MGAL_10B041861 (Protein disulfide-isomerase), Mytilus galloprovincialis

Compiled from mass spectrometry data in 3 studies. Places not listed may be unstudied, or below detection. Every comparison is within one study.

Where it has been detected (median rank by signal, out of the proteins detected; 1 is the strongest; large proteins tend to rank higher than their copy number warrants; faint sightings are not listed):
oocytes — rank 27 of 2700 (1 study)
gill — rank 47 of 3600 (1 study)
hemocytes — rank 38 of 1100 (1 study)